Title: Mus musculus Gfus (GDP-L-fucose synthase) [P23591] (entries 1 to 177 of 354)

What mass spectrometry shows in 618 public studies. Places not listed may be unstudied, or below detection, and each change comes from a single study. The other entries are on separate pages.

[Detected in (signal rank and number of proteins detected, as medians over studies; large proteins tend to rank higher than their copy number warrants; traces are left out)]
- intestinal crypts; #230 of 4100 (1 study)
- Paneth cells; #260 of 4600 (1 study)
- Paneth cells (Mus musculus with Salmonella enterica); #280 of 4600 (1 study)
- round spermatids; #330 of 6100 (2 studies, 320 to 340)
- pancreas; #400 of 7000 (3 studies, 370 to 410)
- cancer-associated fibroblasts; #520 of 5500 (1 study)
- nucleus pulposus; #460 of 4300 (1 study)
- large intestine; #650 of 7300 (1 study)
- testis; #680 of 5900 (7 studies, 110 to 1300)
- spinal cord macrophages; #870 of 8400 (1 study)
- submandibular gland; #610 of 3900 (1 study)
- CLU177 cells; #640 of 4100 (1 study)
- lineage-negative bone marrow cells; #660 of 4000 (1 study)
- spermatocytes; #870 of 7000 (1 study)
- pancreatic cancer cells; #890 of 7100 (1 study)
- late 2-cell embryo; #770 of 5200 (2 studies, 760 to 780)
- colon secretory progenitor cells; #360 of 1100 (1 study)
- late 1-cell embryo; #820 of 5200 (2 studies, 800 to 840)
- proximal colon; #890 of 5900 (1 study)
- MII oocytes; #840 of 5200 (3 studies, 710 to 1100)
- distal colon; #910 of 6000 (1 study)
- sublingual gland; #740 of 3900 (1 study)
- iKras PDAC cells; #860 of 5100 (1 study)
- C2C12 cells; #1000 of 7200 (1 study)
- cecum; #830 of 4200 (1 study)
- mammary tumor cells; #680 of 2800 (2 studies, 660 to 690)
- immortalized bone marrow-derived macrophages; #870 of 4400 (5 studies, 570 to 1600)
- stomach; #1200 of 7700 (3 studies, 820 to 1300)
- lacrimal gland; #510 of 1500 (1 study)
- immortalized macrophages; #780 of 3400 (2 studies, 430 to 1100)
- small intestine; #1000 of 6000 (2 studies, 880 to 1200)
- NSC-34 cells; #1100 of 6300 (1 study)
- cortex; #1100 of 6700 (1 study)
- colonic mucus; #530 of 1500 (1 study)
- colon; #790 of 3300 (12 studies, middle half 700 to 940)
- BMA3.1A7 cells; #1000 of 5500 (1 study)
- AML12 cells; #890 of 4100 (3 studies, 620 to 1100)
- small cell lung cancer cells; #1100 of 5700 (1 study)
- colon absorptive progenitor cells; #570 of 1600 (1 study)
- intestinal epithelial cells; #1200 of 7300 (1 study)
- IMG microglial cells; #1300 of 7700 (2 studies, 1100 to 1400)
- prostate; #810 of 3100 (2 studies, 550 to 1100)
- 4-cell embryo; #880 of 3600 (2 studies, 740 to 1000)
- neuroblastoma tumor; #1300 of 8200 (2 studies, 920 to 1700)
- cultured microglia; #1200 of 7000 (1 study)
- colon crypt stem cells; #590 of 1600 (1 study)
- monocytic MDSCs; #640 of 1900 (1 study)
- spleen T cells; #880 of 3300 (1 study)
- NCU10K cells; #920 of 3600 (1 study)
- activated T cells; #740 of 2300 (1 study)
- primary myoblasts; #1200 of 6000 (1 study)
- seminal vesicle; #370 of 560 (1 study)
- colon enterocytes; #600 of 1500 (1 study)
- 8-cell embryo; #780 of 2400 (3 studies, 760 to 1100)
- lung adenocarcinoma cells; #1200 of 5500 (1 study)
- MutuDC cells; #1300 of 6400 (1 study)
- ileum; #1300 of 6100 (1 study)
- intestine; #1400 of 7600 (3 studies, 990 to 2300)
- pericytes; #1200 of 5000 (1 study)
- bEnd.3 cells; #1200 of 5300 (2 studies)
- calvarial osteoblasts; #1200 of 4800 (1 study)
- pluripotent stem cells; #1400 of 7000 (1 study)
- CT26 cells; #780 of 2100 (1 study)
- mIMCD-3 cells; #1200 of 5100 (2 studies, 1100 to 1300)
- Hoxb8-derived macrophages; #1200 of 5100 (2 studies, 1200 to 1300)
- morula; #1100 of 4300 (2 studies, 860 to 1400)
- natural killer cells; #1200 of 4600 (2 studies, 1000 to 1300)
- MIN6 cells; #1600 of 8300 (1 study)
- CD4+ T cells; #1400 of 6600 (8 studies, middle half 1200 to 2200)
- C2C12 myoblasts; #720 of 1700 (1 study)
- MEF cells; #1300 of 5100 (1 study)
- bone marrow; #1500 of 7600 (2 studies, 1000 to 2100)
- 1-cell embryo; #880 of 2500 (1 study)
- small intestine epithelium; #1200 of 4200 (2 studies, 1000 to 1300)
- LM3 cells; #1400 of 5800 (1 study)
- activated B cells; #1600 of 7800 (2 studies, 1100 to 2000)
- RAW264.7 cells; #1300 of 5300 (3 studies, 1100 to 1300)
- embryonic fibroblasts; #1400 of 5900 (22 studies, middle half 1100 to 1700)
- B16 cells; #1300 of 5600 (1 study)
- forearm bone; #1500 of 6400 (1 study)
- activated CD4+ T cells; #1200 of 4600 (2 studies, 1100 to 1400)
- neocortex; #1300 of 5100 (1 study)
- CD8+ T cells; #1500 of 6500 (14 studies, middle half 1300 to 1600)
- nucleus accumbens; #1300 of 5400 (1 study)
- tibialis anterior muscle; #1000 of 3000 (1 study)
- pancreatic epithelial cells; #1400 of 5400 (1 study)
- 2-cell embryo; #880 of 2200 (1 study)
- germinal vesicle oocytes; #1100 of 3800 (2 studies, 1000 to 1300)
- visceral adipose tissue; #1500 of 6300 (2 studies, 1200 to 1700)
- BV-2 cells; #1200 of 4300 (4 studies, 1000 to 1400)
- intestinal organoids; #1300 of 4600 (3 studies, 1200 to 1300)
- reprogrammed hepatocytes; #1200 of 3800 (1 study)
- subcutaneous adipose tissue; #1500 of 6200 (2 studies, 1400 to 1600)
- spleen; #1500 of 6600 (11 studies, middle half 1400 to 1900)
- thymus; #1700 of 7800 (3 studies, 930 to 1800)
- lens fiber cells; #930 of 2400 (1 study)
- pelvis; #1500 of 6100 (1 study)
- NIH-3T3 cells; #1300 of 4600 (8 studies, middle half 1100 to 1500)
- preCFU-E bone marrow progenitors; #1300 of 4400 (1 study)
- J774A.1 cells; #1500 of 5900 (1 study)
- oocytes; #1200 of 3600 (5 studies, 920 to 1400)
- leukemia stem cells; #1500 of 6100 (2 studies, 1400 to 1700)
- gonadal adipose tissue; #1600 of 6400 (1 study)
- femur; #1600 of 6200 (1 study)
- liver; #1400 of 4800 (84 studies, middle half 1100 to 1700)
- pancreatic islets; #1600 of 5900 (5 studies, 1300 to 2000)
- spleen B cells; #1600 of 5900 (2 studies, 1500 to 1700)
- T-cell blasts; #1300 of 4100 (1 study)
- bone marrow-derived macrophages; #1200 of 3600 (11 studies, middle half 1100 to 1600)
- bone marrow inflammatory monocytes; #1700 of 6700 (1 study)
- lung neutrophils; #1300 of 4000 (2 studies, 1100 to 1600)
- Pfa1 cells; #1300 of 4100 (1 study)
- naive CD8+ T cells; #1400 of 4700 (2 studies, 1200 to 1700)
- peripheral nerve; #1100 of 2900 (1 study)
- splenic red pulp macrophages; #1700 of 6400 (1 study)
- tenocytes; #1700 of 6200 (1 study)
- blood plasma; #850 of 1600 (2 studies, 460 to 1200)
- macrophages; #1600 of 5500 (2 studies, 1200 to 1900)
- pre-B cells; #1200 of 3000 (2 studies, 1100 to 1200)
- full-grown oocytes; #1000 of 2200 (1 study)
- embryo; #1600 of 5400 (2 studies, 730 to 2500)
- spermatogonia; #1700 of 5900 (2 studies, 1300 to 2000)
- bone marrow pro/pre-B cells; #1400 of 4200 (1 study)
- mast cells; #1800 of 6600 (1 study)
- colon (Mus musculus with Citrobacter rodentium); #1500 of 4700 (1 study)
- preMegE bone marrow progenitors; #1400 of 4200 (1 study)
- preosteoclasts; #1700 of 5600 (1 study)
- lung; #1800 of 6300 (15 studies, middle half 1600 to 2300)
- blood progenitor cells; #2000 of 8300 (1 study)
- Ba/F3 cells; #1600 of 4900 (3 studies, 1200 to 2300)
- neural retina; #1800 of 6200 (2 studies, 1500 to 2000)
- granulosa cells; #1300 of 3200 (1 study)
- retina; #1500 of 4500 (11 studies, middle half 1300 to 1800)
- N9 microglia; #1800 of 6300 (1 study)
- hematopoietic progenitor cells; #1900 of 6600 (1 study)
- pancreatic cancer organoids; #1600 of 5100 (1 study)
- jejunum; #1700 of 5400 (3 studies, 790 to 2500)
- cytotoxic T cells; #1900 of 6600 (5 studies, 1700 to 2000)
- naive CD4+ T cells; #1400 of 3500 (4 studies, 1000 to 1900)
- epididymal white adipose tissue; #1600 of 4800 (5 studies, 1400 to 1800)
- muscle stem cells; #1800 of 5900 (2 studies, 1300 to 2300)
- gastruloids; #1700 of 5000 (1 study)
- calvaria; #1600 of 4600 (1 study)
- subcutaneous white adipose tissue; #1800 of 6100 (3 studies, 1300 to 1900)
- embryonic stem cells; #1700 of 5100 (22 studies, middle half 1400 to 1900)
- blastocyst; #1600 of 4400 (3 studies, 1100 to 1700)
- bone marrow monocytes; #1500 of 4100 (1 study)
- reticulocytes; #1100 of 1900 (1 study)
- CGR8 cells; #1900 of 6000 (1 study)
- bone marrow neutrophils; #1500 of 4000 (3 studies, 1500 to 1700)
- adipose tissue; #1900 of 6500 (1 study)
- B16-F10 cells; #2100 of 7400 (1 study)
- colon epithelial cells; #1700 of 4700 (5 studies, 1300 to 2600)
- T cells; #1900 of 6100 (3 studies, 1700 to 2000)
- sciatic nerve; #1800 of 5500 (6 studies, 1300 to 2000)
- cortical thymic epithelial cells; #1300 of 2900 (1 study)
- synovial fluid; #1100 of 2000 (1 study)
- peritoneal mast cells; #1700 of 4700 (1 study)
- paw skin; #2100 of 6900 (2 studies, 1900 to 2200)
- embryonic cerebral cortex; #2000 of 6200 (2 studies, 1500 to 2400)
- soleus muscle; #1700 of 4800 (5 studies, 1600 to 2000)
- peritoneal macrophages; #2100 of 6800 (1 study)
- gonadal white adipocytes; #2200 of 7600 (1 study)
- spinal cord; #1500 of 3400 (4 studies, 1200 to 1900)
- kidney; #1900 of 5800 (20 studies, middle half 1600 to 2100)
- lymph node T cells; #2100 of 7000 (1 study)
- alveolar type 2 cells; #1600 of 3700 (1 study)
- γδT17 cells; #2000 of 6100 (1 study)
- cortical astrocytes; #2100 of 6500 (1 study)
- Th2 cells; #2200 of 7200 (2 studies, 1700 to 2600)
- Hoxb8-derived neutrophils; #1600 of 3900 (1 study)
- podocytes; #2200 of 7400 (1 study)
- saliva; #1400 of 2700 (1 study)
- forebrain excitatory neurons; #1800 of 4700 (1 study)
- alveolar macrophages; #1700 of 4000 (1 study)
- C2C12 myotubes; #1600 of 3700 (4 studies, 1100 to 2600)
- skin fibroblasts; #2000 of 5400 (1 study)